Oryza sativa P0582D05.112 (Cold shock protein-1)

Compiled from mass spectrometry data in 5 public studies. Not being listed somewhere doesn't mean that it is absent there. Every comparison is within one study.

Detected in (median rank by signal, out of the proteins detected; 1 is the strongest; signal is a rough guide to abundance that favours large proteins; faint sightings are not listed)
* cultured cells: no. 110 of 1900 (1 study)
* leaf: no. 760 of 7800 (3 studies, 460 to 3300)
* seed: no. 710 of 6000 (1 study)
* seedling: no. 1300 of 4200 (1 study)